SLC1A1 Excitatory amino acid transporter 3, Bos taurus

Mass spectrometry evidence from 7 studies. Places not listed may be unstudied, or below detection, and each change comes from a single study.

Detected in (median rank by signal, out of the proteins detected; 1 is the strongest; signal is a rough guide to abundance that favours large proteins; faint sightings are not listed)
- blastocyst; rank 670 of 2200 (2 studies, 650 to 680)
- milk somatic cells; rank 880 of 1500 (1 study)

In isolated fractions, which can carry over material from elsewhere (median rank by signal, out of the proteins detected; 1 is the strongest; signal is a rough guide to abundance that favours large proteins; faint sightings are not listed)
- uterine fluid, extracellular vesicles; rank 220 of 1600 (2 studies, 110 to 330)
- seminal plasma, extracellular vesicles; rank 290 of 1800 (1 study)

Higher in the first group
- blastocyst vs 8-12 cell stage, in pools of 4 in vivo-developed embryos from Holstein donor cows: quantified only in blastocyst (n=4)